Felis catus PPIB – Peptidyl-prolyl cis-trans isomerase

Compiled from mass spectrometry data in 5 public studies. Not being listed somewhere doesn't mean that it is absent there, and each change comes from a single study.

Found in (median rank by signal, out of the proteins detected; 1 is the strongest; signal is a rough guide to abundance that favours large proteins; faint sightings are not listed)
- oocytes	#100 of 3200 (1 study)
- connective tissue	#660 of 1800 (1 study)
- blood serum	#710 of 1600 (1 study)
- renal medulla	#1100 of 2400 (1 study)
- brain	#840 of 1300 (1 study)
- renal cortex	#1200 of 2600 (1 study)